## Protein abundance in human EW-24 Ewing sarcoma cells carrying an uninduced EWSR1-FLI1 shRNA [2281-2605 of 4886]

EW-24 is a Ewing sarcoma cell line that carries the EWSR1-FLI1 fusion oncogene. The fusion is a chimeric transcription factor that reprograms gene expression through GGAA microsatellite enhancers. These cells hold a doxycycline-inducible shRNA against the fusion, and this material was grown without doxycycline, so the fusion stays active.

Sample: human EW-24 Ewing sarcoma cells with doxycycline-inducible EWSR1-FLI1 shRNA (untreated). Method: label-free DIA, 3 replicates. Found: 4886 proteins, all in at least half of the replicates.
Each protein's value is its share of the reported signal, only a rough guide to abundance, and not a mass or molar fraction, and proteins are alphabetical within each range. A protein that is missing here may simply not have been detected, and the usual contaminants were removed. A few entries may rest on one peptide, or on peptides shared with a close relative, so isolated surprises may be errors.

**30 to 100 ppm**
Gene name	Protein
AARS2	Alanine--tRNA ligase, mitochondrial
AATF	Protein AATF
ABCC1	Multidrug resistance-associated protein 1
ABI1	Abl interactor 1
ACAP2	Arf-GAP with coiled-coil, ANK repeat and PH domain-containing protein 2
ACTR10	Actin-related protein 10
ADD3	Gamma-adducin
ADISSP	Adipose-secreted signaling protein
AFG2B	ATPase family gene 2 protein homolog B
AGTRAP	Type-1 angiotensin II receptor-associated protein
AHNAK2	Protein AHNAK2
AIP	AH receptor-interacting protein
AKAP8	A-kinase anchor protein 8
ANAPC1	Anaphase-promoting complex subunit 1
ANO6	Anoctamin-6
ARID2	AT-rich interactive domain-containing protein 2
ARL8B	ADP-ribosylation factor-like protein 8B
ARMC1	Armadillo repeat-containing protein 1
ARMT1	Damage-control phosphatase ARMT1
ARPC1B	Actin-related protein 2/3 complex subunit 1B
ARPC5L	Actin-related protein 2/3 complex subunit 5-like protein
ASPSCR1	Tether containing UBX domain for GLUT4
ATG16L1	Autophagy-related protein 16-1
ATG3	Ubiquitin-like-conjugating enzyme ATG3
ATP11C	Phospholipid-transporting ATPase IG
ATP2A3	Sarcoplasmic/endoplasmic reticulum calcium ATPase 3
ATP5PD	ATP synthase peripheral stalk subunit d, mitochondrial
ATP6V1H	V-type proton ATPase subunit H
BAG2	BAG family molecular chaperone regulator 2
BCS1L	Mitochondrial chaperone BCS1
BID	BH3-interacting domain death agonist
BLVRB	Flavin reductase (NADPH)
BNIP1	Vesicle transport protein SEC20
BRAT1	Integrator complex assembly factor BRAT1
BUD31	Protein BUD31 homolog
CACNA2D1	Voltage-dependent calcium channel subunit alpha-2/delta-1
CARM1	Histone-arginine methyltransferase CARM1
CAVIN1	Caveolae-associated protein 1
CBR3	Carbonyl reductase [NADPH] 3
CBX8	Chromobox protein homolog 8
CENPF	Centromere protein F
CFDP1	Craniofacial development protein 1
CGN	Cingulin
CHD5	Chromodomain-helicase-DNA-binding protein 5
CIT	Citron Rho-interacting kinase
CLASP2	CLIP-associating protein 2
CNOT2	CCR4-NOT transcription complex subunit 2
CNOT9	CCR4-NOT transcription complex subunit 9
CNP	2',3'-cyclic-nucleotide 3'-phosphodiesterase
COG3	Conserved oligomeric Golgi complex subunit 3
COG4	Conserved oligomeric Golgi complex subunit 4
COG7	Conserved oligomeric Golgi complex subunit 7
COL6A3	Collagen alpha-3(VI) chain
COLGALT1	Procollagen galactosyltransferase 1
COPS7B	COP9 signalosome complex subunit 7b
COX6C	Cytochrome c oxidase subunit 6C
COX7A2	Cytochrome c oxidase subunit 7A2, mitochondrial
CPD	Carboxypeptidase D
CRTAP	Cartilage-associated protein
CTIF	CBP80/20-dependent translation initiation factor
CTSA	Lysosomal protective protein
CXADR	Coxsackievirus and adenovirus receptor
CYB5R1	NADH-cytochrome b5 reductase 1
DBT	Lipoamide acyltransferase component of branched-chain alpha-keto acid dehydrogenase complex, mitochondrial
DCPS	m7GpppX diphosphatase
DDX20	Probable ATP-dependent RNA helicase DDX20
DDX56	Probable ATP-dependent RNA helicase DDX56
DERL1	Derlin-1
DERL2	Derlin-2
DFFA	DNA fragmentation factor subunit alpha
DHX34	Probable ATP-dependent RNA helicase DHX34
DHX40	Probable ATP-dependent RNA helicase DHX40
DIS3L2	DIS3-like exonuclease 2
DLG1	Disks large homolog 1
DNAH5	Dynein axonemal heavy chain 5
DNAJA3	DnaJ homolog subfamily A member 3, mitochondrial
DNAJB6	DnaJ homolog subfamily B member 6
DPF2	Zinc finger protein ubi-d4
DRAP1	Dr1-associated corepressor
EIF2B2	Translation initiation factor eIF2B subunit beta
EIF3C	Eukaryotic translation initiation factor 3 subunit C
ELOC	Elongin-C
EPM2AIP1	EPM2A-interacting protein 1
ERC1	ELKS/Rab6-interacting/CAST family member 1
ERGIC1	Endoplasmic reticulum-Golgi intermediate compartment protein 1
ERGIC3	Endoplasmic reticulum-Golgi intermediate compartment protein 3
ERH	Enhancer of rudimentary homolog
ERO1A	ERO1-like protein alpha
EXOSC7	Exosome complex component RRP42
EXOSC8	Exosome complex component RRP43
FABP5	Fatty acid-binding protein 5
FAM171A2	Protein FAM171A2
FDXR	NADPH:adrenodoxin oxidoreductase, mitochondrial
GABPA	GA-binding protein alpha chain
GADD45GIP1	Large ribosomal subunit protein mL64
GAK	Cyclin-G-associated kinase
GCDH	Glutaryl-CoA dehydrogenase, mitochondrial
GET4	Golgi to ER traffic protein 4 homolog
GLYR1	Cytokine-like nuclear factor N-PAC
GMDS	GDP-mannose 4,6 dehydratase
GNA11	Guanine nucleotide-binding protein subunit alpha-11
GNAI1	Guanine nucleotide-binding protein G(i) subunit alpha-1
GNAQ	Guanine nucleotide-binding protein G(q) subunit alpha
GNE	Bifunctional UDP-N-acetylglucosamine 2-epimerase/N-acetylmannosamine kinase
GNL2	Nucleolar GTP-binding protein 2
GOLGA2	Golgin subfamily A member 2
GPATCH8	G patch domain-containing protein 8
GPX7	Glutathione peroxidase 7
GSTK1	Glutathione S-transferase kappa 1
GTF2F2	General transcription factor IIF subunit 2
GTF3C1	General transcription factor 3C polypeptide 1
H1-0	Histone H1.0
HGH1	Protein HGH1 homolog
HIBADH	3-hydroxyisobutyrate dehydrogenase, mitochondrial
HMGCL	Hydroxymethylglutaryl-CoA lyase, mitochondrial
HMOX2	Heme oxygenase 2
HSD17B11	Estradiol 17-beta-dehydrogenase 11
IGSF8	Immunoglobulin superfamily member 8
ILKAP	Integrin-linked kinase-associated serine/threonine phosphatase 2C
INPPL1	Phosphatidylinositol 3,4,5-trisphosphate 5-phosphatase 2
IPO11	Importin-11
IPO8	Importin-8
ITM2C	Integral membrane protein 2C
ITSN1	Intersectin-1
JPT1	Jupiter microtubule associated homolog 1
KIF1B	Kinesin-like protein KIF1B
KIF3A	Kinesin-like protein KIF3A
LAMA1	Laminin subunit alpha-1
LAMB2	Laminin subunit beta-2
LANCL2	LanC-like protein 2
LARP4	La-related protein 4
LARP4B	La-related protein 4B
LDHAL6A	L-lactate dehydrogenase A-like 6A
LGALS7	Galectin-7
LIMCH1	LIM and calponin homology domains-containing protein 1
LIN7C	Protein lin-7 homolog C
LLGL1	Lethal(2) giant larvae protein homolog 1
LNPK	Endoplasmic reticulum junction formation protein lunapark
LRRC41	Leucine-rich repeat-containing protein 41
LSM12	Protein LSM12
LSM2	U6 snRNA-associated Sm-like protein LSm2
LTN1	E3 ubiquitin-protein ligase listerin
LUC7L	Putative RNA-binding protein Luc7-like 1
LUZP1	Leucine zipper protein 1
LYPLA1	Acyl-protein thioesterase 1
MAGI3	Membrane-associated guanylate kinase, WW and PDZ domain-containing protein 3
MAPK14	Mitogen-activated protein kinase 14
MAPK3	Mitogen-activated protein kinase 3
MAPK8IP3	C-Jun-amino-terminal kinase-interacting protein 3
METTL13	eEF1A lysine and N-terminal methyltransferase
METTL3	N(6)-adenosine-methyltransferase catalytic subunit METTL3
MFF	Mitochondrial fission factor
MFN2	Mitofusin-2
MLF2	Myeloid leukemia factor 2
MMS19	MMS19 nucleotide excision repair protein homolog
MOB4	MOB-like protein phocein
MON2	Protein MON2 homolog
MRC2	C-type mannose receptor 2
MRPL14	Large ribosomal subunit protein uL14m
MRPL21	Large ribosomal subunit protein bL21m
MRPL22	Large ribosomal subunit protein uL22m
MRPL3	Large ribosomal subunit protein uL3m
MRPL39	Large ribosomal subunit protein mL39
MRPL46	Large ribosomal subunit protein mL46
MRPL58	Large ribosomal subunit protein mL62
MRPL9	Large ribosomal subunit protein bL9m
MRPS18B	Small ribosomal subunit protein mS40
MRPS23	Small ribosomal subunit protein mS23
MRPS26	Small ribosomal subunit protein mS26
MRPS7	Small ribosomal subunit protein uS7m
MSTO1	Protein misato homolog 1
MTCH1	Mitochondrial carrier homolog 1
MTMR6	Phosphatidylinositol-3,5-bisphosphate 3-phosphatase MTMR6
MVD	Diphosphomevalonate decarboxylase
MYDGF	Myeloid-derived growth factor
MYO5C	Unconventional myosin-Vc
NAPRT	Nicotinate phosphoribosyltransferase
NARS2	Asparaginyl-tRNA synthetase
NCAPD3	Condensin-2 complex subunit D3
NCK1	SH2/SH3 adapter protein NCK1
NDUFA11	NADH dehydrogenase [ubiquinone] 1 alpha subcomplex subunit 11
NDUFA13	NADH dehydrogenase [ubiquinone] 1 alpha subcomplex subunit 13
NDUFS7	NADH dehydrogenase [ubiquinone] iron-sulfur protein 7, mitochondrial
NECAP2	Adaptin ear-binding coat-associated protein 2
NELFA	Negative elongation factor A
NELFCD	Negative elongation factor C/D
NIF3L1	NIF3-like protein 1
NOL11	Nucleolar protein 11
NOL9	Polynucleotide 5'-hydroxyl-kinase NOL9
NPM3	Nucleoplasmin-3
NQO2	Ribosyldihydronicotinamide dehydrogenase [quinone]
NSA2	Ribosome biogenesis protein NSA2 homolog
NTMT1	N-terminal Xaa-Pro-Lys N-methyltransferase 1
NUCB1	Nucleobindin-1
NUP188	Nucleoporin NUP188
NUP35	Nucleoporin NUP35
OLFML3	Olfactomedin-like protein 3
OSBP2	Oxysterol-binding protein 2
OXR1	Oxidation resistance protein 1
PCID2	PCI domain-containing protein 2
PCIF1	mRNA (2'-O-methyladenosine-N(6)-)-methyltransferase
PDLIM5	PDZ and LIM domain protein 5
PHAX	Phosphorylated adapter RNA export protein
PHC2	Polyhomeotic-like protein 2
PIN4	Peptidyl-prolyl cis-trans isomerase NIMA-interacting 4
PIP4K2B	Phosphatidylinositol 5-phosphate 4-kinase type-2 beta
PIP4K2C	Phosphatidylinositol 5-phosphate 4-kinase type-2 gamma
PLCB3	1-phosphatidylinositol 4,5-bisphosphate phosphodiesterase beta-3
PLEKHG3	Pleckstrin homology domain-containing family G member 3
PMM2	Phosphomannomutase 2
POLA1	DNA polymerase alpha catalytic subunit
POLD3	DNA polymerase delta subunit 3
POLR1B	DNA-directed RNA polymerase I subunit RPA2
POLR2H	DNA-directed RNA polymerases I, II, and III subunit RPABC3
POLR3C	DNA-directed RNA polymerase III subunit RPC3
PPIE	Peptidyl-prolyl cis-trans isomerase E
PPIH	Peptidyl-prolyl cis-trans isomerase H
PPIP5K2	Inositol hexakisphosphate and diphosphoinositol-pentakisphosphate kinase 2
PPP2CA	Serine/threonine-protein phosphatase 2A catalytic subunit alpha isoform
PPP2R1B	Serine/threonine-protein phosphatase 2A 65 kDa regulatory subunit A beta isoform
PPP2R5E	Serine/threonine-protein phosphatase 2A 56 kDa regulatory subunit epsilon isoform
PPP3R1	Calcineurin subunit B type 1
PPP4R1	Serine/threonine-protein phosphatase 4 regulatory subunit 1
PPRC1	Peroxisome proliferator-activated receptor gamma coactivator-related protein 1
PRKACA	cAMP-dependent protein kinase catalytic subunit alpha
PRKAR2B	cAMP-dependent protein kinase type II-beta regulatory subunit
PRKCI	Protein kinase C iota type
PRP4K	Serine/threonine-protein kinase PRP4 homolog
PRPF38A	Pre-mRNA-splicing factor 38A
PSME4	Proteasome activator complex subunit 4
PTGES2	Prostaglandin E synthase 2
PTPN23	Tyrosine-protein phosphatase non-receptor type 23
PURB	Transcriptional regulator protein Pur-beta
PXDN	Peroxidasin homolog
PYCR2	Pyrroline-5-carboxylate reductase 2
QPRT	Nicotinate-nucleotide pyrophosphorylase [carboxylating]
RAB34	Ras-related protein Rab-34
RALA	Ras-related protein Ral-A
RAP1B	Ras-related protein Rap-1b
RBBP6	E3 ubiquitin-protein ligase RBBP6
RBM12B	RNA-binding protein 12B
RBM19	Probable RNA-binding protein 19
RBM26	RNA-binding protein 26
RER1	Protein RER1
RFC1	Replication factor C subunit 1
RFC3	Replication factor C subunit 3
RFC5	Replication factor C subunit 5
RMDN1	Regulator of microtubule dynamics protein 1
ROCK1	Rho-associated protein kinase 1
RPP30	Ribonuclease P protein subunit p30
RPP38	Ribonuclease P protein subunit p38
RPS28	Small ribosomal subunit protein eS28
RTN1	Reticulon-1
SDAD1	Protein SDA1 homolog
SEC11A	Signal peptidase complex catalytic subunit SEC11A
SEC24A	Protein transport protein Sec24A
SH3GLB1	Endophilin-B1
SHMT1	Serine hydroxymethyltransferase, cytosolic
SIGMAR1	Sigma non-opioid intracellular receptor 1
SLC20A2	Sodium-dependent phosphate transporter 2
SLC27A4	Long-chain fatty acid transport protein 4
SLIRP	SRA stem-loop-interacting RNA-binding protein, mitochondrial
SNRPB	Small nuclear ribonucleoprotein-associated proteins B and B'
SPEN	Msx2-interacting protein
SPG21	Maspardin
SPN	Leukosialin
SPR	Sepiapterin reductase
STAG2	Cohesin subunit SA-2
STAM	Signal transducing adapter molecule 1
STAMBP	STAM-binding protein
STRN3	Striatin-3
SUN1	SUN domain-containing protein 1
TACC2	Transforming acidic coiled-coil-containing protein 2
TACO1	Translational activator of cytochrome c oxidase 1
TANC1	Protein TANC1
TBCC	Tubulin-specific chaperone C
TBL2	Transducin beta-like protein 2
TELO2	Telomere length regulation protein TEL2 homolog
TERF2IP	Telomeric repeat-binding factor 2-interacting protein 1
TFCP2	Alpha-globin transcription factor CP2
TFIP11	Tuftelin-interacting protein 11
TGFBR1	TGF-beta receptor type-1
THOC5	THO complex subunit 5
THYN1	Thymocyte nuclear protein 1
TLE3	Transducin-like enhancer protein 3
TMEM165	Putative divalent cation/proton antiporter TMEM165
TMEM205	Transmembrane protein 205
TMEM263	Transmembrane protein 263
TMEM97	Sigma intracellular receptor 2
TMX2	Thioredoxin-related transmembrane protein 2
TNRC6A	Trinucleotide repeat-containing gene 6A protein
TP53BP2	Apoptosis-stimulating of p53 protein 2
TPP1	Tripeptidyl-peptidase 1
TRIP10	Cdc42-interacting protein 4
TRIP11	Thyroid receptor-interacting protein 11
TSC2	Tuberin
TSG101	Tumor susceptibility gene 101 protein
TSPO	Translocator protein
TTC1	Tetratricopeptide repeat protein 1
UBE2C	Ubiquitin-conjugating enzyme E2 C
UBN2	Ubinuclein-2
UBR7	Putative E3 ubiquitin-protein ligase UBR7
UBXN4	UBX domain-containing protein 4
UBXN6	UBX domain-containing protein 6
UBXN7	UBX domain-containing protein 7
UIMC1	BRCA1-A complex subunit RAP80
UNG	Uracil-DNA glycosylase
UQCRB	Cytochrome b-c1 complex subunit 7
UQCRFS1	Cytochrome b-c1 complex subunit Rieske, mitochondrial
USP19	Ubiquitin carboxyl-terminal hydrolase 19
USP48	Ubiquitin carboxyl-terminal hydrolase 48
UTP14A	U3 small nucleolar RNA-associated protein 14 homolog A
UTP25	U3 small nucleolar RNA-associated protein 25 homolog
VIL1	Villin-1
VPS18	Vacuolar protein sorting-associated protein 18 homolog
VPS26B	Vacuolar protein sorting-associated protein 26B
VPS39	Vam6/Vps39-like protein
WAC	WW domain-containing adapter protein with coiled-coil
WDHD1	WD repeat and HMG-box DNA-binding protein 1
YARS2	Tyrosine--tRNA ligase, mitochondrial
YTHDC1	YTH domain-containing protein 1
YTHDC2	3'-5' RNA helicase YTHDC2
ZC3HAV1L	Zinc finger CCCH-type antiviral protein 1-like
ZC3HC1	Zinc finger C3HC-type protein 1
ZMYM3	Zinc finger MYM-type protein 3